Disco-interacting protein 2 homolog A (DIP2A), Homo sapiens

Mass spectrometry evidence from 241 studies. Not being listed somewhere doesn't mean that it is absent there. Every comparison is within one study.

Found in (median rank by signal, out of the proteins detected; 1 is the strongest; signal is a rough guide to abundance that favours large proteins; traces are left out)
- gingival fibroblasts (Homo sapiens with Human alphaherpesvirus 1) [#1000 of 5200 (1 study)]
- VCaP cells [#1200 of 7100 (1 study)]
- sperm [#1100 of 5000 (3 studies, 1000 to 3100)]
- D283 Med cells [#1500 of 9600 (1 study)]
- prefrontal cortex [#1500 of 8500 (1 study)]
- LGG275 astrocytoma cells [#1500 of 5300 (1 study)]
- cervical squamous cell carcinoma cells [#1800 of 6300 (1 study)]
- frontal cortex [#1800 of 5300 (2 studies, 1500 to 2100)]
- occipital cortex [#1600 of 3800 (1 study)]
- cultured breast cell line [#2100 of 6900 (1 study)]
- soleus muscle [#2100 of 5800 (1 study)]
- white matter [#2300 of 6900 (1 study)]
- hippocampus [#2100 of 5300 (1 study)]
- organotypic epidermis [#2400 of 6700 (1 study)]
- iPSC-derived macrophages [#2800 of 9100 (1 study)]
- foreskin fibroblasts [#2800 of 9000 (1 study)]
- brain microvascular endothelial cells [#2500 of 6300 (2 studies, 2200 to 2700)]
- hTERT RPE-1 cells [#2900 of 7800 (2 studies)]
- esophagus [#2600 of 6000 (1 study)]
- blood outgrowth endothelial cells [#3100 of 8300 (1 study)]
- A-498 cells [#2900 of 7400 (1 study)]
- dermal microvascular endothelial cells [#2700 of 6500 (1 study)]
- parietal cortex [#2100 of 3700 (1 study)]
- BT-20 cells [#2700 of 6000 (2 studies, 2200 to 3300)]
- THP-1 macrophages (Homo sapiens with Vaccinia virus) [#3000 of 7200 (1 study)]
- cardiac endothelial cells [#3300 of 8400 (1 study)]
- entorhinal cortex [#2500 of 4800 (1 study)]
- iPSC-derived cardiomyocytes [#3300 of 8500 (2 studies, 3200 to 3500)]
- kidney tubular epithelial cells [#3500 of 9200 (1 study)]
- synovial membrane [#3100 of 7000 (1 study)]
- HUVEC [#3500 of 8900 (2 studies, 3400 to 3500)]
- mammary xenograft tumor (Homo sapiens with Mus musculus) [#3300 of 8100 (1 study)]
- left ventricle [#3000 of 6700 (2 studies, 1800 to 4300)]
- iPSC-derived astrocytes (Homo sapiens with JC polyomavirus) [#3200 of 7600 (1 study)]
- iPSC-derived midbrain dopaminergic neurons [#3100 of 6800 (2 studies, 1900 to 4300)]
- THP-1 macrophages [#3200 of 7100 (1 study)]
- MDA-MB-468 cells [#3100 of 6700 (3 studies, 3100 to 3400)]
- blood neutrophils [#2500 of 4500 (3 studies, 1900 to 2600)]
- bone marrow mesenchymal stem cells [#3200 of 7100 (1 study)]
- liver endothelial cells [#3600 of 8400 (1 study)]
- aortic endothelial cells [#3600 of 8600 (1 study)]
- temporal lobe [#2400 of 3800 (1 study)]
- PSN1 cells [#3700 of 8900 (1 study)]
- lentoid bodies [#3700 of 8700 (1 study)]
- MCF-7 cells [#3500 of 7900 (6 studies, 2000 to 5100)]
- cancer-associated fibroblasts [#3200 of 6700 (2 studies, 2900 to 3600)]
- bronchial epithelial cells [#2700 of 4600 (2 studies, 1900 to 3400)]
- CA1 region of hippocampus [#2900 of 5300 (1 study)]
- lung endothelial cells [#3700 of 8500 (1 study)]
- osteoblasts [#3400 of 7100 (1 study)]
- kidney endothelial cells [#3700 of 8500 (1 study)]
- MDA-MB-231-LM2 cells [#3000 of 5600 (1 study)]
- brain organoids (Homo sapiens with Oropouche virus) [#2900 of 5200 (1 study)]
- induced neurons [#3600 of 7800 (2 studies, 3400 to 3800)]
- cholangiocytes [#3600 of 7500 (1 study)]
- breast tumor [#3100 of 5400 (2 studies, 2600 to 3500)]
- MIA PaCa-2 cells [#3700 of 7800 (2 studies, 3400 to 4000)]
- TIG-3 cells [#3400 of 6700 (1 study)]
- SEM cells [#3800 of 8100 (1 study)]
- brain endothelial cells [#3900 of 8500 (1 study)]
- HFFF2 cells [#3400 of 6700 (1 study)]
- LM2 cells [#3600 of 7400 (1 study)]
- HepG2 cells [#3700 of 7700 (5 studies, 2800 to 4800)]
- SW1463 cells [#3900 of 8600 (1 study)]
- KM12 cells [#3500 of 6700 (1 study)]
- NCI-H660 cells [#4200 of 9500 (1 study)]
- HEK293 cells [#3700 of 7500 (14 studies, middle half 2900 to 4700)]
- BT-474 cells [#3400 of 6100 (3 studies, 3100 to 4100)]
- head and neck squamous cell carcinoma tumor [#4200 of 9200 (1 study)]
- HFFF2 cells (Homo sapiens with Human betaherpesvirus 5) [#3600 of 6800 (1 study)]
- hippocampal graft (Homo sapiens with Mus musculus) [#3800 of 7600 (1 study)]
- MCF10A cells [#3800 of 7300 (4 studies, 3500 to 4000)]
- brain [#3100 of 4900 (4 studies, 2000 to 3700)]
- HMC3 cells [#4000 of 8200 (1 study)]
- articular chondrocytes [#3800 of 7200 (1 study)]
- prostate cancer organoids [#3800 of 7100 (1 study)]
- LNCaP cells [#4200 of 8800 (1 study)]
- iPSC-derived microglia [#3600 of 6500 (1 study)]
- U2OS cells [#4400 of 9300 (2 studies, 3700 to 5100)]
- lung [#4500 of 9800 (2 studies, 4500 to 4600)]
- A549 cells [#4100 of 8200 (4 studies, 4000 to 4700)]
- pancreatic islets [#3800 of 6900 (1 study)]
- SK-BR-3 cells [#3500 of 5700 (2 studies, 3200 to 3700)]
- craniopharyngioma [#3400 of 5300 (1 study)]
- bronchial epithelial cells (Homo sapiens with Severe acute respiratory syndrome coronavirus 2) [#3400 of 5400 (1 study)]
- Ishikawa cells [#3800 of 6800 (1 study)]
- cortical organoids [#3400 of 5400 (2 studies, 3400 to 3500)]
- bronchial epithelial cells (Homo sapiens with Severe acute respiratory syndrome-related coronavirus) [#3500 of 5400 (1 study)]
- embryonic stem cells [#4500 of 9300 (2 studies, 3500 to 5500)]
- skin [#3500 of 5400 (1 study)]
- kidney tubules [#3300 of 5000 (1 study)]
- synovial fibroblasts [#3700 of 6000 (1 study)]
- liver sinusoidal endothelial cells [#3900 of 6800 (1 study)]
- LS180 cells [#5000 of 11000 (1 study)]
- proximal tubular epithelial cells [#3800 of 6400 (1 study)]
- cultured adipocytes [#3700 of 6000 (1 study)]
- heart left ventricle [#4000 of 6800 (2 studies, 3500 to 4400)]
- pancreas [#3800 of 6200 (3 studies, 1700 to 4300)]
- T47D cells [#3600 of 5600 (1 study)]
- endothelial colony forming cells [#4400 of 8300 (1 study)]
- iPSC-derived neurons [#4200 of 7600 (2 studies, 3900 to 4500)]
- SaOS-2 cells [#4000 of 7000 (1 study)]
- giant cell tumor of bone cells [#4100 of 7000 (1 study)]
- Hs 578T cells [#3600 of 5600 (2 studies, 3600 to 3700)]
- breast [#4200 of 7300 (1 study)]
- iPSC-derived neuronal cells [#4300 of 7600 (1 study)]
- metastatic pancreatic ductal adenocarcinoma tumor [#4100 of 7000 (1 study)]
- exocrine pancreas [#4100 of 6700 (1 study)]
- Huh7 cells [#4900 of 9800 (3 studies, 3600 to 5400)]
- cancer cell lines [#4000 of 6600 (1 study)]
- iPSC-derived astrocytes [#4100 of 6900 (2 studies, 3600 to 4600)]
- MCF7 and T47D cells [#4300 of 7400 (1 study)]
- HaCaT cells [#4800 of 9000 (2 studies, 4400 to 5100)]
- fibroblasts [#4300 of 7300 (1 study)]
- 22Rv1 cells [#4400 of 7300 (1 study)]
- fibroblasts (Homo sapiens with Murine respirovirus) [#4400 of 7300 (1 study)]
- MM.1S cells [#4700 of 8300 (1 study)]
- SUM159PT cells [#4400 of 7200 (1 study)]
- osteosarcoma cells [#4300 of 7100 (1 study)]
- NCI-H1568 cells [#4400 of 7200 (1 study)]
- dermal fibroblasts [#4400 of 7200 (2 studies, 4100 to 4600)]
- MD55A3 cells [#4500 of 7700 (1 study)]
- PC-3 cells [#4700 of 8300 (2 studies, 4500 to 4900)]
- BT-549 cells [#4500 of 7500 (1 study)]
- skin organoid epidermis [#4400 of 7100 (1 study)]
- A549-ACE2 cells (Homo sapiens with Severe acute respiratory syndrome-related coronavirus) [#3900 of 5700 (1 study)]
- Mast97 cells [#4900 of 8700 (1 study)]
- transplanted colon organoids [#4300 of 6700 (1 study)]
- NCI-H292 cells [#4100 of 6000 (1 study)]
- umbilical vein endothelial cells [#4300 of 6500 (1 study)]
- MAST109 cells [#4900 of 8700 (1 study)]
- SKOV3-IP1 cells [#4200 of 6300 (1 study)]
- MOLT-4 cells [#4200 of 6100 (1 study)]
- MDA-MB-231 cells [#4300 of 6500 (6 studies, 3400 to 5900)]
- ARPE-19 cells [#4900 of 8300 (1 study)]
- medulloblastoma [#4700 of 7700 (2 studies, 4500 to 4900)]
- iPSC-derived neural cells [#4900 of 8300 (1 study)]
- HEK293T cells [#4700 of 7600 (9 studies, middle half 4300 to 5300)]
- OCI-Ly1 cells [#4800 of 7900 (1 study)]
- embryoid bodies [#5300 of 9500 (1 study)]
- A375 cells [#5000 of 8600 (2 studies, 4200 to 5800)]
- Jurkat cells [#5000 of 8400 (2 studies, 4700 to 5200)]
- KCNR cells [#5100 of 8700 (1 study)]
- GP2d cells [#4300 of 6200 (1 study)]
- GAMG cells [#4700 of 7400 (1 study)]
- medulloblastoma tumor [#5000 of 8300 (1 study)]
- K562 cells [#5100 of 8300 (2 studies, 4600 to 5500)]
- LNCaP AI cells [#4600 of 6700 (1 study)]
- cerebral organoids [#4800 of 7300 (2 studies, 4400 to 5100)]
- glioma stem cells [#5100 of 8500 (2 studies, 4800 to 5500)]
- Flp-In T-REx 293 cells [#5100 of 8300 (1 study)]
- GSC456 glioblastoma stem cells [#4700 of 7000 (1 study)]
- iPSC-derived dopaminergic neurons [#5300 of 8800 (1 study)]
- colon goblet cells [#4700 of 6800 (1 study)]
- SH-SY5Y cells [#5300 of 8700 (7 studies, 4100 to 5600)]
- AsPC-1 cells [#4700 of 6700 (1 study)]
- 1BR3-hTERT cells [#4900 of 7400 (1 study)]
- TT cells [#5200 of 8100 (1 study)]
- induced pluripotent stem cells [#5500 of 8800 (2 studies, 5300 to 5600)]
- BE(2)-C cells [#5000 of 7400 (1 study)]
- colon organoids [#5100 of 7500 (1 study)]
- SK-MEL-28 cells [#6100 of 11000 (1 study)]
- HCT116 cells [#5200 of 7800 (5 studies, 4000 to 5500)]
- prostate cancer cells [#5800 of 9600 (1 study)]
- Merkel cell carcinoma xenograft tumor (Homo sapiens with Mus musculus) [#6100 of 11000 (1 study)]
- HEK293 Flp-In cells [#5500 of 8400 (1 study)]
- valve interstitial cells [#5200 of 7600 (1 study)]
- 1321N1 cells [#6200 of 11000 (1 study)]
- A549 cells (Homo sapiens with Influenza A virus) [#5600 of 8600 (1 study)]
- SK-N-BE(2) cells [#5200 of 7600 (1 study)]
- ovarian tumor [#5800 of 8900 (1 study)]
- HAP1 cells [#5700 of 8600 (3 studies, 4400 to 6300)]
- COR-L24 cells [#5800 of 8500 (1 study)]
- colorectal tumor [#6600 of 10000 (1 study)]

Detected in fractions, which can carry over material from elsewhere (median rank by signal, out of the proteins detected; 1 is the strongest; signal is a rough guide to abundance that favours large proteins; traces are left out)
- AGS cells, extracellular vesicles [#150 of 1400 (1 study)]
- AGS cells, extracellular vesicles (Homo sapiens with Helicobacter pylori) [#340 of 1600 (1 study)]
- iPSC-derived astrocytes, extracellular vesicles [#560 of 2700 (1 study)]
- HEK293T cells, extracellular vesicles [#550 of 2100 (2 studies, 550 to 560)]
- MOLM-14 cells, extracellular vesicles [#790 of 2800 (1 study)]
- angular gyrus, sarkosyl-insoluble fraction [#1500 of 7500 (1 study)]
- spinal cord, synaptoneurosomes [#1600 of 5500 (1 study)]

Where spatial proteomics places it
- cytosol, including cytoskeleton (UniProt gives cell membrane and mitochondrion) [NCI-H322 cells, U251 cells]
- cytosol [SGBS adipocytes, SGBS preadipocytes]

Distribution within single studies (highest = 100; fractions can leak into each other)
- BT-20 cells 100, HCC1143 cells 94, HCC1419 cells 89, MCF7 cells 77, down to HCC38 cells 56
- SH-4 cells 100, SK-MEL-3 cells 91, SK-MEL-1 cells 90, G-361 cells 78, down to RPMI-7951 cells 37
- CCRF-HSB-2 cells 100, TALL-104 cells 96, RPMI-8402 cells 87, ALL-SIL cells 81, down to MHH-CALL-3 cells 42
- fractions of MDA-MB-231 cells: small extracellular vesicles 100, blebbisomes 35, motile vesicles 34, large extracellular vesicles 12

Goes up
- human 22Rv1 prostate cancer cells vs human RWPE-1 benign prostate epithelial cells; 22Rv1 prostate cancer cells vs benign RWPE-1 cells, both in MEM: 1.8× (n=3)
- extracellular vesicles isolated from human amniotic fluid; term vs second trimester gestation: 1.9× (n=6)
- 10-week cortical organoids differentiated from human induced pluripotent stem cells vs human induced pluripotent stem cells (UCLiOO017-A-1 line); cortical organoids (IDMA medium) vs undifferentiated iPSCs: quantified only in IDMA organoid (n=3)
- 10-week cortical organoids differentiated from human induced pluripotent stem cells vs human induced pluripotent stem cells (UCLiOO017-A-1 line); cortical organoids (BrainPhys medium) vs undifferentiated iPSCs: quantified only in BrainPhys organoid (n=3)
- embryoid bodies differentiated from human HS980 embryonic stem cells vs human HS980 embryonic stem cells; embryoid body differentiation vs undifferentiated stem cells: 1.3× (n=3)
- human HCC827 lung adenocarcinoma cells; gefitinib-resistant HCC827/GR vs parental HCC827: 1.9× (n=3)
- human HCT116 cells with auxin-inducible degron-tagged UPF1; auxin-induced UPF1 depletion (15 h) vs DMSO: 1.6× (n=5)
- human HCT116 cells with auxin-inducible degron-tagged UPF1; auxin-induced UPF1 depletion (18 h) vs DMSO: 1.5× (n=5)
- human HCT116 cells with auxin-inducible degron-tagged UPF1; auxin-induced UPF1 depletion (24 h) vs DMSO: 1.7× (n=4)
- human hiPSC-derived Ngn2-induced neurons vs human hiPSCs; Ngn2-induced neurons (18 days) vs hiPSCs: 4.8× (n=2)
- H9 human embryonic stem cells differentiating into induced neurons by NGN2 induction; day 6 vs day 0 of neuronal differentiation: 1.6× (n=2)
- H9 human embryonic stem cells differentiating into induced neurons by NGN2 induction; day 8 vs day 0 of neuronal differentiation: 1.6× (n=2)
- H9 human embryonic stem cells differentiating into induced neurons by NGN2 induction; day 10 vs day 0 of neuronal differentiation: 1.7× (n=2)
- H9 human embryonic stem cells differentiating into induced neurons by NGN2 induction; day 12 vs day 0 of neuronal differentiation: 1.8× (n=2)
- human iPSC-derived cells carrying doxycycline-inducible NGN2, cultured feeder-free; day 7 of neuronal induction vs undifferentiated iPSCs: 2.7× (n=3)
- human iPSC-derived cells carrying doxycycline-inducible NGN2, cultured feeder-free; day 14 of neuronal induction vs undifferentiated iPSCs: 3× (n=3)
- human induced pluripotent stem cells differentiated into keratinocytes in culture; passage 0 vs day 17 of differentiation: 1.8× (n=5)
- human KOLF2.1J iPSCs differentiated into neurons in culture; day 10 of neuronal differentiation vs undifferentiated iPSCs: 1.6× (n=5)
- human KOLF2.1J iPSCs differentiated into neurons in culture; day 14 of neuronal differentiation vs undifferentiated iPSCs: 1.9× (n=5)
- human KOLF2.1J iPSCs differentiated into neurons in culture; day 21 of neuronal differentiation vs undifferentiated iPSCs: 1.9× (n=5)
- human LNCaP prostate cancer cells vs human RWPE-1 benign prostate epithelial cells; LNCaP prostate cancer cells vs benign RWPE-1 cells, both in MEM: 1.5× (n=3)
- human LNCaP cells grown in charcoal-stripped serum medium; 10 nM R1881 vs ethanol vehicle: 1.5× (n=3)
- human LUHMES cells differentiated towards neurons in culture; day 15 of differentiation vs day 0, wild type: 2.4× (n=3)
- human MCF10A cells; TGF-β1 (10 days) vs untreated: 1.5× (n=2)
- human MCF7 breast cancer cells; STARD7 shRNA knockdown vs control shRNA: 3× (n=3)
- human MCF7 breast cancer cells; long-term estrogen-deprived (LTED) vs parental, both serum-starved and unstimulated: 2× (n=3)
- human MCF7 breast cancer cells; long-term estrogen-deprived (LTED) cells in their own estrogen-free medium vs parental cells in normal medium: 3× (n=3)
- human MCF7 breast cancer cells; long-term estrogen deprivation vs parental regular medium: 3× (n=3)
- human OCI-Ly18 diffuse large B cell lymphoma cells; DOT1L inhibitor plus EZH2 inhibitor vs DMSO: 1.6× (n=4)
- human PC3 prostate cancer cells vs human RWPE-1 benign prostate epithelial cells; PC3 prostate cancer cells vs benign RWPE-1 cells, both in MEM: 1.5× (n=3)
- human ReNcell neural stem cells differentiated into neurons; day 3 vs day 0 of neuronal induction, 2D culture: 1.4× (n=2)
- human ReNcell neural stem cells differentiated into neurons; day 8 vs day 0 of neuronal induction, 2D culture: 1.7× (n=2)
- human ReNcell neural stem cells differentiated into neurons; day 18 vs day 0 of neuronal induction, 2D culture: 1.7× (n=2)
- human ReNcell neural stem cells differentiated into neurons; day 8 vs day 0 of neuronal induction, 3D culture: 1.7× (n=2)
- human ReNcell neural stem cells differentiated into neurons; day 18 vs day 0 of neuronal induction, 3D culture: 1.9× (n=2)
- skin tape strips from adults with moderate-to-severe atopic dermatitis, abrocitinib arm; abrocitinib 4 weeks vs before treatment, lesional skin: 1.6× (n=11)

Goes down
- adrenal gland tissue from children; adrenocortical tumour vs normal adrenal tissue: 1.5× (n=32)
- angular gyrus of human brain, sarkosyl-insoluble fraction; Alzheimer's disease vs age-matched controls: 3.1× (n=44)
- primary B cells isolated from human peripheral blood and cultured; EBV infection (7 days) vs uninfected: 1.6× (n=3)
- human HEK293 wild-type cells; hypoxia (1% O2, 1 week) vs normoxia (21% O2): 1.6× (n=3)
- human HEK293T cells; MG132 vs DMSO in cysteine-free medium: 1.6× (n=4)
- proliferative early-passage human IMR90 lung fibroblasts; Inflachromene (5 days) vs untreated: 1.7× (n=3)
- proliferative early-passage human IMR90 lung fibroblasts; DMAG-17 (3 days) vs untreated: 2× (n=3)
- human induced pluripotent stem cells 201B7 vs human dermal fibroblasts HDF1388 in culture; iPSC 201B7 vs parental dermal fibroblasts: 3.1× (n=3)
- laser-microdissected inner epidermis (excluding stratum corneum) of human skin biopsies; lesional vs non-lesional skin of psoriasis patients: 1.9× (n=8)
- laser-microdissected inner epidermis (excluding stratum corneum) of human skin biopsies; lesional psoriasis skin vs healthy control skin: 2.7× (n=8)
- small extracellular vesicles from the supernatant of human iPSC-derived astrocytes; JC polyomavirus infection (day 14) vs mock infection: 1.6× (n=4)
- small extracellular vesicles from the supernatant of human iPSC-derived astrocytes; JC polyomavirus infection (day 21) vs mock infection: 1.7× (n=4)
- small extracellular vesicles from the supernatant of human iPSC-derived astrocytes; JC polyomavirus infection (day 28) vs mock infection: 1.7× (n=4)
- human Ff-I01 iPSCs differentiated into hepatocyte-like cells in 2D culture; day 21 of differentiation vs day 0 iPSCs: 1.9× (n=3)
- human MCF-7 breast cancer cells FACS-sorted from 3D spheroids; co-culture with neural progenitor cells vs spheroids alone: 1.5× (n=4)
- human MIA PaCa-2 pancreatic cancer cells; JPH203 vs untreated: 1.3× (n=3)
- extracellular vesicles secreted by human MOLM-14 acute myeloid leukemia cells; 100 nM crenolanib vs DMSO control: 1.4× (n=3)
- human PaTu-8902 pancreatic cancer cells; 5 uM brequinar (7 days) vs DMSO: 1.4× (n=3)
- human U251 glioblastoma cells under continuous temozolomide treatment; temozolomide for 6 days vs untreated: 1.7× (n=5)
- human U251 glioblastoma cells under continuous temozolomide treatment; temozolomide for 10 days vs untreated: 1.5× (n=5)

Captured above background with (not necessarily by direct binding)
- anti-FLAG pull-downs from human Flp-In T-REx HEK293 cells inducibly expressing V5-FLAG-tagged GCase or empty vector; wild-type GCase pull-down vs empty vector control: 3.8× (n=2)
- anti-FLAG pull-downs from human Flp-In T-REx HEK293 cells inducibly expressing V5-FLAG-tagged GCase or empty vector; E326K GCase pull-down vs empty vector control: 4× (n=2)
- anti-FLAG pull-downs from human Flp-In T-REx HEK293 cells inducibly expressing V5-FLAG-tagged GCase or empty vector; L444P GCase pull-down vs empty vector control: 3.5× (n=2)
- streptavidin pull-downs from human HEK293T (Flp-In T-REx 293) cells with tetracycline-induced expression of the biotin ligase BirA*, grown with biotin; PSMC2-BirA* pull-down vs BirA* alone: 3.9× (n=4)
- streptavidin pull-downs from human NB4 promyelocytic leukemia cells differentiated with ATRA for 7 days; BirA-KINDLIN3 vs wild type, both with biotin: quantified only in BirA-KINDLIN3 + biotin (n=3)

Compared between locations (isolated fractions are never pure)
- Homo sapiens CD4+ T cells; nucleus vs cytosol, resting cells: 2× lower (n=3)
- Homo sapiens CD4+ T cells; membrane/organelle fraction vs cytosol, resting cells: 1.7× lower (n=3)
- Homo sapiens; cultured fibroblasts vs cultured keratinocytes: 3.1× lower (n=5)
- conditioned medium of human DiFi colorectal cancer cells; exomeres vs extracellular vesicle pellet, 2D culture: quantified only in EV pellet 2D (n=3)
- conditioned medium of human DiFi colorectal cancer cells; supermeres vs extracellular vesicle pellet, 2D culture: quantified only in EV pellet 2D (n=3)
- conditioned medium of human DiFi colorectal cancer cells grown in a 3D hollow-fiber bioreactor; heavy EVs vs small EVs: quantified only in Small EVs (n=4)
- conditioned medium of human DiFi colorectal cancer cells grown in a 3D hollow-fiber bioreactor; non-vesicular fraction vs small EVs: quantified only in Small EVs (n=4)
- Homo sapiens; foreskin fibroblasts vs H9 embryonic stem cells: 1.4× higher (n=3)
- Homo sapiens; foreskin fibroblasts vs HS980 embryonic stem cells: 1.5× higher (n=3)
- extracellular vesicles from conditioned medium of human Jurkat cells; 100,000 g pellet vs 10,000 g pellet: 3.6× higher (n=3)
- extracellular vesicles from human MDA-MB-231 breast cancer cells; MoVes vs small EVs: 2.9× lower (n=3)
- human neural stem cells; nucleus vs whole cell input: 2.5× lower (n=4)
- human neural stem cells; nucleus vs cytosol: 2.2× lower (n=4)
- Homo sapiens trophectoderm stem cells; extracellular vesicles vs whole cell lysate: quantified only in EVs (n=6)

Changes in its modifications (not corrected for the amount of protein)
- S154 phosphorylation (Q14689): human cardiac myocytes (HCM) in culture; 10% serum (10 min) vs untreated: 4.4× higher (n=4)
- S154 phosphorylation (Q14689): human HaCaT cells; 10% serum (10 min) vs untreated: 85× higher (n=4)
- S154 phosphorylation (Q14689): human ML-1 cells; 10% serum (10 min) vs untreated: 13× higher (n=4)
- S162 phosphorylation (Q14689): human BT-474 cells; 10% serum (10 min) vs untreated: 15× lower (n=4)
- S162 phosphorylation (Q14689): human ML-1 cells; 10% serum (10 min) vs untreated: 19× lower (n=4)
- S253 phosphorylation (Q14689): human cardiac myocytes (HCM) in culture; 10% serum (10 min) vs untreated: 2.2× lower (n=4)
- S94 phosphorylation (Q14689): human RPE-1 retinal pigment epithelial cells; DYRK1A(WT)-SFB overexpression vs parental: 1.6× lower (n=4)
- S94 phosphorylation (Q14689): differentiated human SGBS adipocytes at day 12 vs human SGBS preadipocytes; differentiated adipocytes (solvent) vs preadipocytes: 3.2× higher (n=4)
- T155 phosphorylation (Q14689): human cardiac myocytes (HCM) in culture; 10% serum (10 min) vs untreated: 29× lower (n=4)
- T279 phosphorylation (Q14689): human HaCaT cells; 10% serum (10 min) vs untreated: 1.8× higher (n=4)
- T98 phosphorylation (Q14689): human RPE-1 retinal pigment epithelial cells; DYRK1A(WT)-SFB overexpression vs parental: 1.7× lower (n=4)